**itpa – Inosine triphosphate pyrophosphatase in Danio rerio**

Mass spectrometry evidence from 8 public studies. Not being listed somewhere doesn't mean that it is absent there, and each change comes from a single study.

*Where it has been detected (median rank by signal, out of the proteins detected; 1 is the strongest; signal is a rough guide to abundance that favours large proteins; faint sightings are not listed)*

• sperm  rank 1400 of 4700 (1 study)
• ventricle  rank 1800 of 5000 (1 study)
• embryo  rank 2000 of 5700 (2 studies, 1900 to 2100)
• PAC2 cells  rank 2300 of 6400 (1 study)
• liver  rank 2300 of 5200 (1 study)
• atrium  rank 2300 of 5300 (1 study)
• larval trunk  rank 2600 of 5700 (1 study)
• larva  rank 2900 of 6000 (1 study)